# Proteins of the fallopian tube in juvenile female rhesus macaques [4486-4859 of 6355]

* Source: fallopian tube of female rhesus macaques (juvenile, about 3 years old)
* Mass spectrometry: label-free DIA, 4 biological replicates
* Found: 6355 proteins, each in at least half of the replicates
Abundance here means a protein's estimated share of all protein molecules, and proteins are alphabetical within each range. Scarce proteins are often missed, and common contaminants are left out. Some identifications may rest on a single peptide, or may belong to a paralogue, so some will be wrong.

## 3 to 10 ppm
{"gene or accession": "A0A1D5Q0Z0", "protein": ""}
{"gene or accession": "A0A1D5Q108", "protein": ""}
{"gene or accession": "A0A1D5Q1A9", "protein": "UDP-glucuronosyltransferase"}
{"gene or accession": "A0A1D5Q1C8", "protein": ""}
{"gene or accession": "A0A1D5Q1Z4", "protein": ""}
{"gene or accession": "A0A1D5Q2H8", "protein": ""}
{"gene or accession": "A0A1D5Q2L9", "protein": ""}
{"gene or accession": "A0A1D5Q3B4", "protein": ""}
{"gene or accession": "A0A1D5Q4C8", "protein": ""}
{"gene or accession": "A0A1D5Q6P4", "protein": ""}
{"gene or accession": "A0A1D5Q7F3", "protein": ""}
{"gene or accession": "A0A1D5Q7L0", "protein": ""}
{"gene or accession": "A0A1D5QA49", "protein": ""}
{"gene or accession": "A0A1D5QBB9", "protein": ""}
{"gene or accession": "A0A1D5QC18", "protein": ""}
{"gene or accession": "A0A1D5QCF9", "protein": ""}
{"gene or accession": "A0A1D5QDD6", "protein": ""}
{"gene or accession": "A0A1D5QHL8", "protein": ""}
{"gene or accession": "A0A1D5QJJ3", "protein": ""}
{"gene or accession": "A0A1D5QJS5", "protein": ""}
{"gene or accession": "A0A1D5QJY6", "protein": ""}
{"gene or accession": "A0A1D5QLD3", "protein": ""}
{"gene or accession": "A0A1D5QMD8", "protein": ""}
{"gene or accession": "A0A1D5QNR2", "protein": ""}
{"gene or accession": "A0A1D5QNS4", "protein": ""}
{"gene or accession": "A0A1D5QNT4", "protein": ""}
{"gene or accession": "A0A1D5QNU1", "protein": ""}
{"gene or accession": "A0A1D5QPW6", "protein": ""}
{"gene or accession": "A0A1D5QPX1", "protein": ""}
{"gene or accession": "A0A1D5QQ38", "protein": ""}
{"gene or accession": "A0A1D5QR76", "protein": ""}
{"gene or accession": "A0A1D5QSX3", "protein": ""}
{"gene or accession": "A0A1D5QWF5", "protein": ""}
{"gene or accession": "A0A1D5R039", "protein": ""}
{"gene or accession": "A0A1D5R1V4", "protein": ""}
{"gene or accession": "A0A1D5R2R5", "protein": ""}
{"gene or accession": "A0A1D5R2U1", "protein": ""}
{"gene or accession": "A0A1D5R789", "protein": ""}
{"gene or accession": "A0A1D5R857", "protein": ""}
{"gene or accession": "A0A1D5RCP6", "protein": ""}
{"gene or accession": "A0A1D5RD63", "protein": ""}
{"gene or accession": "A0A1D5RE67", "protein": ""}
{"gene or accession": "A0A1D5RGF6", "protein": ""}
{"gene or accession": "A0A1D5RIV1", "protein": ""}
{"gene or accession": "A0A1D5RJM0", "protein": ""}
{"gene or accession": "A0A1D5RL41", "protein": ""}
{"gene or accession": "ACOX1", "protein": "Acyl-coenzyme A oxidase"}
{"gene or accession": "ADNP", "protein": "Activity-dependent neuroprotector homeobox protein"}
{"gene or accession": "ADSSL1", "protein": "Adenylosuccinate synthetase isozyme 1"}
{"gene or accession": "AGA", "protein": "N(4)-(Beta-N-acetylglucosaminyl)-L-asparaginase"}
{"gene or accession": "AHCTF1", "protein": "AT-hook containing transcription factor 1"}
{"gene or accession": "AK9", "protein": "Adenylate kinase 9"}
{"gene or accession": "ALMS1", "protein": "ALMS1 centrosome and basal body associated protein"}
{"gene or accession": "ANO4", "protein": "Anoctamin"}
{"gene or accession": "ARHGAP32", "protein": "Rho GTPase-activating protein 32"}
{"gene or accession": "ARHGEF12", "protein": "Rho guanine nucleotide exchange factor 12"}
{"gene or accession": "ARID1A", "protein": "AT-rich interaction domain 1A"}
{"gene or accession": "ATG5", "protein": "Autophagy protein 5"}
{"gene or accession": "ATP6AP2", "protein": "Renin receptor"}
{"gene or accession": "B6CJX9", "protein": ""}
{"gene or accession": "BAX", "protein": "Apoptosis regulator BAX"}
{"gene or accession": "BBOX1", "protein": "Gamma-butyrobetaine dioxygenase"}
{"gene or accession": "BPNT2", "protein": "Golgi-resident adenosine 3',5'-bisphosphate 3'-phosphatase"}
{"gene or accession": "BYSL", "protein": "Bystin like"}
{"gene or accession": "C1orf163", "protein": "Cytochrome c oxidase assembly factor 7"}
{"gene or accession": "C4H6orf47", "protein": "Protein G4"}
{"gene or accession": "C8H8orf82", "protein": "Chromosome 8 C8orf82 homolog"}
{"gene or accession": "CADPS", "protein": "Calcium dependent secretion activator"}
{"gene or accession": "CASP3", "protein": "Caspase-3"}
{"gene or accession": "CC2D1B", "protein": "Coiled-coil and C2 domain-containing protein 1B"}
{"gene or accession": "CCDC159", "protein": "Coiled-coil domain containing 159"}
{"gene or accession": "CCDC170", "protein": "Coiled-coil domain containing 170"}
{"gene or accession": "CCDC33", "protein": "Coiled-coil domain containing 33"}
{"gene or accession": "CCDC39", "protein": "Coiled-coil domain-containing protein 39"}
{"gene or accession": "CCDC43", "protein": "Coiled-coil domain-containing protein 43"}
{"gene or accession": "CCDC50", "protein": "Coiled-coil domain containing 50"}
{"gene or accession": "CCDC86", "protein": "Coiled-coil domain-containing protein 86"}
{"gene or accession": "CD63", "protein": "Tetraspanin"}
{"gene or accession": "CDC16", "protein": "Cell division cycle 16"}
{"gene or accession": "CEP76", "protein": "Centrosomal protein of 76 kDa"}
{"gene or accession": "CERS4", "protein": "Ceramide synthase 4"}
{"gene or accession": "CFAP126", "protein": "Protein Flattop"}
{"gene or accession": "CGN", "protein": "Cingulin"}
{"gene or accession": "CIC", "protein": "Protein capicua homolog"}
{"gene or accession": "COMMD5", "protein": "COMM domain-containing protein 5"}
{"gene or accession": "CPSF4", "protein": "Cleavage and polyadenylation specificity factor subunit 4"}
{"gene or accession": "CSTF1", "protein": "Cleavage stimulation factor subunit 1"}
{"gene or accession": "CTDP1", "protein": "RNA polymerase II subunit A C-terminal domain phosphatase"}
{"gene or accession": "CTTNBP2NL", "protein": "CTTNBP2 N-terminal like"}
{"gene or accession": "CUX1", "protein": "Homeobox protein cut-like"}
{"gene or accession": "DBH", "protein": "Dopamine beta-hydroxylase"}
{"gene or accession": "DCTPP1", "protein": "dCTP pyrophosphatase 1"}
{"gene or accession": "DDX39A", "protein": "RNA helicase"}
{"gene or accession": "DDX54", "protein": "ATP-dependent RNA helicase DDX54"}
{"gene or accession": "DHRS7B", "protein": "Dehydrogenase/reductase SDR family member 7B"}
{"gene or accession": "DHX32", "protein": "Putative pre-mRNA-splicing factor ATP-dependent RNA helicase DHX32"}
{"gene or accession": "DHX36", "protein": "ATP-dependent DNA/RNA helicase DHX36"}
{"gene or accession": "DIP2A", "protein": "Disco interacting A"}
{"gene or accession": "DLG3", "protein": "Discs large MAGUK scaffold protein 3"}
{"gene or accession": "DLG5", "protein": "Discs large MAGUK scaffold protein 5"}
{"gene or accession": "DNAJA4", "protein": "DnaJ heat shock protein family (Hsp40) member A4"}
{"gene or accession": "DOHH", "protein": "Deoxyhypusine hydroxylase"}
{"gene or accession": "DPP4", "protein": "Dipeptidyl peptidase 4"}
{"gene or accession": "DPP7", "protein": "Dipeptidyl peptidase 2"}
{"gene or accession": "DRC3", "protein": "Dynein regulatory complex subunit 3"}
{"gene or accession": "DRG2", "protein": "Developmentally-regulated GTP-binding protein 2"}
{"gene or accession": "EGK_00031", "protein": "Hepatocyte growth factor activator serine protease"}
{"gene or accession": "EGK_00358", "protein": "Leucine zipper protein 1"}
{"gene or accession": "EGK_01275", "protein": "Acyl-coenzyme A thioesterase THEM4"}
{"gene or accession": "EGK_01336", "protein": "Guanylate cyclase"}
{"gene or accession": "EGK_05984", "protein": "Cystatin-6"}
{"gene or accession": "EGK_06710", "protein": "PHD-type domain-containing protein"}
{"gene or accession": "EGK_07925", "protein": "Tektin"}
{"gene or accession": "EGK_10094", "protein": "Ferredoxin-2, mitochondrial"}
{"gene or accession": "EGK_10115", "protein": "Mitochondrial import inner membrane translocase subunit Tim29"}
{"gene or accession": "EGK_10242", "protein": "Neurogenic locus notch homolog protein 3"}
{"gene or accession": "EGK_11560", "protein": "Protein kinase C delta type"}
{"gene or accession": "EGK_11654", "protein": "Transmembrane prolyl 4-hydroxylase"}
{"gene or accession": "EGK_11784", "protein": "PDZ GRASP-type domain-containing protein"}
{"gene or accession": "EGK_12264", "protein": "Tctex1 domain-containing protein 2"}
{"gene or accession": "EGK_12364", "protein": "Transducin beta-like protein 3"}
{"gene or accession": "EGK_13136", "protein": "Transcription factor 25"}
{"gene or accession": "EGK_13153", "protein": "Germinal-center associated nuclear protein"}
{"gene or accession": "EGK_13498", "protein": "Cytochrome P450 3A"}
{"gene or accession": "EGK_14743", "protein": "Anaphylatoxin-like domain-containing protein"}
{"gene or accession": "EGK_16534", "protein": "Spliceosome-associated protein CWC27 homolog"}
{"gene or accession": "EGK_16596", "protein": "Ceramide transfer protein"}
{"gene or accession": "EGK_16711", "protein": "Aminopeptidase"}
{"gene or accession": "EGK_18505", "protein": "Serpin domain-containing protein"}
{"gene or accession": "EGK_18956", "protein": "Transcription factor SOX-17"}
{"gene or accession": "EGK_19168", "protein": "Sperm-associated antigen 1"}
{"gene or accession": "EGK_19361", "protein": "Protein HGH1 homolog"}
{"gene or accession": "EGK_20075", "protein": "Factor VII-activating protease"}
{"gene or accession": "EGK_20129", "protein": "arginyltransferase"}
{"gene or accession": "EGK_20166", "protein": "Uroporphyrinogen-III synthase"}
{"gene or accession": "EGK_20246", "protein": "Ubiquitin-ribosomal protein eS31 fusion protein"}
{"gene or accession": "EGK_20396", "protein": "Uncharacterized protein"}
{"gene or accession": "EGK_20580", "protein": "Protein LAS1-like protein"}
{"gene or accession": "EGK_20902", "protein": "Cohesin subunit SA"}
{"gene or accession": "EGK_21334", "protein": "CF120 protein"}
{"gene or accession": "EIF4G3", "protein": "Eukaryotic translation initiation factor 4 gamma 3"}
{"gene or accession": "EMC6", "protein": "ER membrane protein complex subunit 6"}
{"gene or accession": "EVL", "protein": "Ena/VASP-like protein"}
{"gene or accession": "EXOSC6", "protein": "Exosome complex component MTR3"}
{"gene or accession": "F1D887", "protein": "Anti-quaternary epitope monoclonal antibody heavy chain"}
{"gene or accession": "F6QKR4", "protein": ""}
{"gene or accession": "F6RA20", "protein": ""}
{"gene or accession": "F6RCA6", "protein": ""}
{"gene or accession": "F6RJP2", "protein": ""}
{"gene or accession": "F6SC78", "protein": ""}
{"gene or accession": "F6SE63", "protein": ""}
{"gene or accession": "F6VAQ6", "protein": ""}
{"gene or accession": "F6W422", "protein": ""}
{"gene or accession": "F6XF18", "protein": ""}
{"gene or accession": "F6XRL0", "protein": ""}
{"gene or accession": "F6Y0T1", "protein": ""}
{"gene or accession": "F6Z9D7", "protein": ""}
{"gene or accession": "F7AKV2", "protein": ""}
{"gene or accession": "F7BM73", "protein": ""}
{"gene or accession": "F7C2N6", "protein": ""}
{"gene or accession": "F7CNY3", "protein": ""}
{"gene or accession": "F7ESS2", "protein": ""}
{"gene or accession": "F7EZU2", "protein": ""}
{"gene or accession": "F7F069", "protein": ""}
{"gene or accession": "F7FXP9", "protein": ""}
{"gene or accession": "F7G390", "protein": ""}
{"gene or accession": "F7GBC7", "protein": ""}
{"gene or accession": "F7GLH7", "protein": ""}
{"gene or accession": "F7GTZ5", "protein": ""}
{"gene or accession": "F7GWL9", "protein": ""}
{"gene or accession": "F7H3Z3", "protein": ""}
{"gene or accession": "F7H795", "protein": ""}
{"gene or accession": "F7H7B1", "protein": ""}
{"gene or accession": "F7HF51", "protein": ""}
{"gene or accession": "FADD", "protein": "FAS-associated death domain protein"}
{"gene or accession": "FAM122B", "protein": "Family with sequence similarity 122B isoform 4"}
{"gene or accession": "FARP2", "protein": "FERM, ARHGEF and pleckstrin domain-containing protein 2"}
{"gene or accession": "FBXL8", "protein": "F-box/LRR-repeat protein 8"}
{"gene or accession": "FKBP15", "protein": "peptidylprolyl isomerase"}
{"gene or accession": "FOXO3", "protein": "Forkhead box O3"}
{"gene or accession": "FYCO1", "protein": "FYVE and coiled-coil domain-containing protein 1"}
{"gene or accession": "G7NPB7", "protein": ""}
{"gene or accession": "GBA1", "protein": "Glucosylceramidase"}
{"gene or accession": "GGACT", "protein": "Gamma-glutamylaminecyclotransferase"}
{"gene or accession": "GID8", "protein": "GID complex subunit 8 homolog"}
{"gene or accession": "GLE1", "protein": "mRNA export factor GLE1"}
{"gene or accession": "GLOD5", "protein": "Glyoxalase domain-containing protein 5"}
{"gene or accession": "GNA14", "protein": "Guanine nucleotide-binding protein subunit alpha"}
{"gene or accession": "GOLGA7", "protein": "Golgin subfamily A member 7"}
{"gene or accession": "GPATCH8", "protein": "G-patch domain containing 8"}
{"gene or accession": "GSDMD", "protein": "Gasdermin D"}
{"gene or accession": "HARS2", "protein": "histidine--tRNA ligase"}
{"gene or accession": "HDDC3", "protein": "Guanosine-3',5'-bis(diphosphate) 3'-pyrophosphohydrolase MESH1"}
{"gene or accession": "HSF1", "protein": "Heat shock transcription factor 1"}
{"gene or accession": "IFT46", "protein": "Intraflagellar transport protein 46 homolog"}
{"gene or accession": "IFT52", "protein": "Intraflagellar transport 52"}
{"gene or accession": "IFT70A", "protein": "Tetratricopeptide repeat protein 30"}
{"gene or accession": "IGFBP4", "protein": "Insulin-like growth factor-binding protein 4"}
{"gene or accession": "IGFBP7", "protein": "Insulin-like growth factor-binding protein 7"}
{"gene or accession": "INTS4", "protein": "Integrator complex subunit 4"}
{"gene or accession": "IQCA1", "protein": "IQ motif containing with AAA domain 1"}
{"gene or accession": "IRF3", "protein": "Interferon regulatory factor 3"}
{"gene or accession": "ITGA2", "protein": "Integrin alpha-2"}
{"gene or accession": "JAK1", "protein": "Tyrosine-protein kinase"}
{"gene or accession": "JPT1", "protein": "Jupiter microtubule associated homolog 1"}
{"gene or accession": "KIAA0930", "protein": "KIAA0930"}
{"gene or accession": "KIAA1468", "protein": "RAB11-binding protein RELCH"}
{"gene or accession": "KIF16B", "protein": "Kinesin family member 16B"}
{"gene or accession": "LAMC3", "protein": "Laminin subunit gamma-3"}
{"gene or accession": "LARS2", "protein": "leucine--tRNA ligase"}
{"gene or accession": "LIG3", "protein": "DNA ligase"}
{"gene or accession": "LIG4", "protein": "DNA ligase"}
{"gene or accession": "LIMD1", "protein": "LIM domain-containing protein 1"}
{"gene or accession": "LOC693357", "protein": "Collagen alpha-4(VI) chain-like"}
{"gene or accession": "LOC715706", "protein": "Schlafen family member 13"}
{"gene or accession": "LOC718594", "protein": "Caspase recruitment domain-containing protein 8"}
{"gene or accession": "LOC722485", "protein": "Aldo-keto reductase family 1 member C8"}
{"gene or accession": "LRCH1", "protein": "Leucine rich repeats and calponin homology domain containing 1"}
{"gene or accession": "LRRC1", "protein": "Leucine-rich repeat-containing protein 1"}
{"gene or accession": "LRRFIP1", "protein": "Leucine-rich repeat flightless-interacting protein 1 isoform 5"}
{"gene or accession": "LSG1", "protein": "Large subunit GTPase 1 homolog"}
{"gene or accession": "LSM14B", "protein": "LSM family member 14B"}
{"gene or accession": "LSP1", "protein": "Lymphocyte specific protein 1"}
{"gene or accession": "MAIP1", "protein": "Matrix AAA peptidase interacting protein 1"}
{"gene or accession": "MAMDC2", "protein": "MAM domain-containing protein 2"}
{"gene or accession": "MAMU-DPA", "protein": "MHC class II antigen"}
{"gene or accession": "MAN2A1", "protein": "Alpha-mannosidase"}
{"gene or accession": "MANBA", "protein": "Beta-mannosidase"}
{"gene or accession": "MAP2K4", "protein": "Dual specificity mitogen-activated protein kinase kinase 4"}
{"gene or accession": "MCM2", "protein": "DNA replication licensing factor MCM2"}
{"gene or accession": "MCUR1", "protein": "Mitochondrial calcium uniporter regulator 1"}
{"gene or accession": "MINK1", "protein": "non-specific serine/threonine protein kinase"}
{"gene or accession": "MMP14", "protein": "Matrix metalloproteinase-14"}
{"gene or accession": "MMRN2", "protein": "Multimerin-2"}
{"gene or accession": "MROH1", "protein": "Maestro heat like repeat family member 1"}
{"gene or accession": "MRPL19", "protein": "Large ribosomal subunit protein bL19m"}
{"gene or accession": "MRPL20", "protein": "Large ribosomal subunit protein bL20m"}
{"gene or accession": "MRPL45", "protein": "Large ribosomal subunit protein mL45"}
{"gene or accession": "MRPL46", "protein": "Large ribosomal subunit protein mL46"}
{"gene or accession": "MRPL49", "protein": "Large ribosomal subunit protein mL49"}
{"gene or accession": "MRPS22", "protein": "Mitochondrial ribosomal protein S22"}
{"gene or accession": "MRPS30", "protein": "Mitochondrial ribosomal protein S30"}
{"gene or accession": "MRPS34", "protein": "28S ribosomal protein S34, mitochondrial"}
{"gene or accession": "MRPS6", "protein": "Small ribosomal subunit protein bS6m"}
{"gene or accession": "MRTFB", "protein": "Myocardin related transcription factor B"}
{"gene or accession": "MUCL1", "protein": "Mucin-like 1"}
{"gene or accession": "MYL6B", "protein": "Myosin light chain 6B"}
{"gene or accession": "MYO5B", "protein": "Unconventional myosin-Vb"}
{"gene or accession": "NAAA", "protein": "N-acylethanolamine-hydrolyzing acid amidase"}
{"gene or accession": "NAB1", "protein": "NGFI-A binding protein 1"}
{"gene or accession": "NAGLU", "protein": "Alpha-N-acetylglucosaminidase"}
{"gene or accession": "NBEAL1", "protein": "Neurobeachin like 1"}
{"gene or accession": "NBL1", "protein": "Neuroblastoma suppressor of tumorigenicity 1"}
{"gene or accession": "NCDN", "protein": "Neurochondrin"}
{"gene or accession": "NCS1", "protein": "Neuronal calcium sensor 1"}
{"gene or accession": "NDRG4", "protein": "Protein NDRG4"}
{"gene or accession": "NDUFAF2", "protein": "Mimitin, mitochondrial"}
{"gene or accession": "NEMF", "protein": "Ribosome quality control complex subunit NEMF"}
{"gene or accession": "NKIRAS2", "protein": "NF-kappa-B inhibitor-interacting Ras-like protein 2"}
{"gene or accession": "NLGN3", "protein": "Neuroligin 3"}
{"gene or accession": "NME9", "protein": "NME/NM23 family member 9"}
{"gene or accession": "NSUN2", "protein": "tRNA (cytosine(34)-C(5))-methyltransferase"}
{"gene or accession": "OAS2", "protein": "2'-5' oligoadenylate synthase"}
{"gene or accession": "OGFR", "protein": "Opioid growth factor receptor"}
{"gene or accession": "OTUD4", "protein": "OTU domain-containing protein 4"}
{"gene or accession": "OTUD6B", "protein": "ubiquitinyl hydrolase 1"}
{"gene or accession": "PAAF1", "protein": "Proteasomal ATPase associated factor 1"}
{"gene or accession": "PACRG", "protein": "Parkin coregulated"}
{"gene or accession": "PAPLN", "protein": "Papilin"}
{"gene or accession": "PARN", "protein": "Poly(A)-specific ribonuclease PARN"}
{"gene or accession": "PDE4D", "protein": "Phosphodiesterase"}
{"gene or accession": "PDE5A", "protein": "Phosphodiesterase"}
{"gene or accession": "PHLDB2", "protein": "Pleckstrin homology like domain family B member 2"}
{"gene or accession": "PHRF1", "protein": "PHD and RING finger domain-containing protein 1"}
{"gene or accession": "PHYHIPL", "protein": "Phytanoyl-CoA 2-hydroxylase interacting protein like"}
{"gene or accession": "PIP4K2C", "protein": "Phosphatidylinositol 5-phosphate 4-kinase type-2 gamma"}
{"gene or accession": "PIPOX", "protein": "Peroxisomal sarcosine oxidase"}
{"gene or accession": "PKNOX2", "protein": "PBX/knotted 1 homeobox 2"}
{"gene or accession": "PLD2", "protein": "Phospholipase"}
{"gene or accession": "PLEKHA7", "protein": "Pleckstrin homology domain-containing family A member 7"}
{"gene or accession": "PLEKHO1", "protein": "Pleckstrin homology domain-containing family O member 1"}
{"gene or accession": "POC5", "protein": "Centrosomal protein POC5"}
{"gene or accession": "POLDIP2", "protein": "Polymerase delta-interacting protein 2"}
{"gene or accession": "PON2", "protein": "Paraoxonase"}
{"gene or accession": "PPCDC", "protein": "Phosphopantothenoylcysteine decarboxylase"}
{"gene or accession": "PPM1B", "protein": "Protein phosphatase 1B"}
{"gene or accession": "PPP1R9B", "protein": "Protein phosphatase 1 regulatory subunit 9B"}
{"gene or accession": "PPP6C", "protein": "Serine/threonine-protein phosphatase"}
{"gene or accession": "PPP6R1", "protein": "Protein phosphatase 6 regulatory subunit 1"}
{"gene or accession": "PROC", "protein": "Vitamin K-dependent protein C"}
{"gene or accession": "PRXL2B", "protein": "Prostamide/prostaglandin F synthase"}
{"gene or accession": "PTGES3L", "protein": "Alanyl-tRNA editing protein Aarsd1"}
{"gene or accession": "PTPRC", "protein": "Receptor-type tyrosine-protein phosphatase C"}
{"gene or accession": "PTPRM", "protein": "protein-tyrosine-phosphatase"}
{"gene or accession": "PUM3", "protein": "Pumilio homolog 3"}
{"gene or accession": "PWP2", "protein": "Periodic tryptophan protein 2 homolog"}
{"gene or accession": "RABGGTB", "protein": "Geranylgeranyl transferase type II subunit beta"}
{"gene or accession": "RANBP3", "protein": "Ran-binding protein 3"}
{"gene or accession": "RASA1", "protein": "Ras GTPase-activating protein 1"}
{"gene or accession": "RASA4", "protein": "Ras GTPase-activating protein 4 isoform 1"}
{"gene or accession": "RBM15B", "protein": "Putative RNA-binding protein 15B"}
{"gene or accession": "RFC1", "protein": "Replication factor C subunit 1"}
{"gene or accession": "RFC5", "protein": "Replication factor C subunit 5"}
{"gene or accession": "RIPOR1", "protein": "Rho family-interacting cell polarization regulator 1"}
{"gene or accession": "RNF157", "protein": "E3 ubiquitin-protein ligase"}
{"gene or accession": "RPAP3", "protein": "RNA polymerase II-associated protein 3"}
{"gene or accession": "RPGR", "protein": "X-linked retinitis pigmentosa GTPase regulator"}
{"gene or accession": "RPIA", "protein": "Ribose-5-phosphate isomerase"}
{"gene or accession": "RSPH1", "protein": "Radial spoke head 1 homolog"}
{"gene or accession": "RTL10", "protein": "G protein subunit beta 1 like"}
{"gene or accession": "RXRA", "protein": "Retinoic acid receptor RXR"}
{"gene or accession": "SCYL1", "protein": "N-terminal kinase-like protein"}
{"gene or accession": "SDF4", "protein": "45 kDa calcium-binding protein"}
{"gene or accession": "SEC24D", "protein": "SEC24 homolog D, COPII coat complex component"}
{"gene or accession": "SENP8", "protein": "Sentrin-specific protease 8"}
{"gene or accession": "SETD1A", "protein": "[histone H3]-lysine(4) N-methyltransferase"}
{"gene or accession": "SETMAR", "protein": "Histone-lysine N-methyltransferase SETMAR"}
{"gene or accession": "SFXN4", "protein": "Sideroflexin-4"}
{"gene or accession": "SH3D19", "protein": "SH3 domain-containing protein 19"}
{"gene or accession": "SIL1", "protein": "Nucleotide exchange factor SIL1"}
{"gene or accession": "SLC11A1", "protein": "protein-serine/threonine phosphatase"}
{"gene or accession": "SLC17A5", "protein": "Sialin"}
{"gene or accession": "SLC4A1AP", "protein": "Solute carrier family 4 member 1 adaptor protein"}
{"gene or accession": "SMPX", "protein": "Small muscular protein"}
{"gene or accession": "SPATA6L", "protein": "Spermatosis associated 6 like"}
{"gene or accession": "STARD5", "protein": "StAR related lipid transfer domain containing 5"}
{"gene or accession": "SUMF2", "protein": "Sulfatase modifying factor 2"}
{"gene or accession": "SYNC", "protein": "Syncoilin, intermediate filament protein"}
{"gene or accession": "SYNGR3", "protein": "Synaptogyrin"}
{"gene or accession": "TACC2", "protein": "Transforming acidic coiled-coil containing protein 2"}
{"gene or accession": "TAOK1", "protein": "non-specific serine/threonine protein kinase"}
{"gene or accession": "TAPBP", "protein": "Tapasin"}
{"gene or accession": "TARS2", "protein": "Threonine--tRNA ligase, mitochondrial"}
{"gene or accession": "TBC1D1", "protein": "TBC1 domain family member 1"}
{"gene or accession": "TBK1", "protein": "Serine/threonine-protein kinase TBK1"}
{"gene or accession": "TCIRG1", "protein": "V-type proton ATPase subunit a"}
{"gene or accession": "TEKT1", "protein": "Tektin"}
{"gene or accession": "TERF2", "protein": "Telomeric repeat-binding factor 2"}
{"gene or accession": "TFCP2", "protein": "Transcription factor CP2"}
{"gene or accession": "TFIP11", "protein": "Tuftelin-interacting protein 11"}
{"gene or accession": "TIMP2", "protein": "Metalloproteinase inhibitor 2"}
{"gene or accession": "TMCO1", "protein": "Calcium load-activated calcium channel"}
{"gene or accession": "TMEM65", "protein": "Transmembrane protein 65"}
{"gene or accession": "TMTC3", "protein": "Protein O-mannosyl-transferase TMTC3"}
{"gene or accession": "TNFAIP2", "protein": "Tumor necrosis factor alpha-induced protein 2"}
{"gene or accession": "TOE1", "protein": "Target of EGR1 protein 1"}
{"gene or accession": "TOR1B", "protein": "Torsin family 1 member B"}
{"gene or accession": "TRIP12", "protein": "E3 ubiquitin-protein ligase"}
{"gene or accession": "TSPAN15", "protein": "Tetraspanin"}
{"gene or accession": "TYW5", "protein": "tRNA wybutosine-synthesizing protein 5"}
{"gene or accession": "UBE3C", "protein": "Ubiquitin-protein ligase E3C"}
{"gene or accession": "UBL4A", "protein": "Ubiquitin like 4A"}
{"gene or accession": "USP4", "protein": "Ubiquitin carboxyl-terminal hydrolase"}
{"gene or accession": "USP8", "protein": "Ubiquitin carboxyl-terminal hydrolase 8"}
{"gene or accession": "VANGL1", "protein": "Vang-like protein"}
{"gene or accession": "VARS2", "protein": "Valine--tRNA ligase, mitochondrial"}
{"gene or accession": "VPS18", "protein": "Vacuolar protein sorting-associated protein 18 homolog"}
{"gene or accession": "VPS72", "protein": "Vacuolar protein sorting 72 homolog"}
{"gene or accession": "VSIR", "protein": "Platelet receptor Gi24"}
{"gene or accession": "WDR36", "protein": "WD repeat domain 36"}
{"gene or accession": "WDR43", "protein": "WD repeat-containing protein 43"}
{"gene or accession": "WDR81", "protein": "WD repeat-containing protein 81"}
{"gene or accession": "WIZ", "protein": "WIZ zinc finger"}
{"gene or accession": "WT1", "protein": "WT1 transcription factor"}
{"gene or accession": "ZBED1", "protein": "Polyprenol dehydrogenase"}
{"gene or accession": "ZBTB7A", "protein": "Zinc finger and BTB domain-containing protein 7A"}
{"gene or accession": "ZC3H13", "protein": "Carboxypeptidase B2"}
{"gene or accession": "ZC3H4", "protein": "Zinc finger CCCH domain-containing protein 4"}
{"gene or accession": "ZC3HAV1L", "protein": "Zinc finger CCCH-type containing, antiviral 1 like"}
{"gene or accession": "ZKSCAN1", "protein": "Zinc finger protein with KRAB and SCAN domains 1"}
{"gene or accession": "ZMYM3", "protein": "Zinc finger MYM-type containing 3"}
{"gene or accession": "ZNF384", "protein": "Zinc finger protein 384"}
{"gene or accession": "ZNF428", "protein": "Zinc finger protein 428"}
{"gene or accession": "ZNF514", "protein": "Small ribosomal subunit protein uS5m"}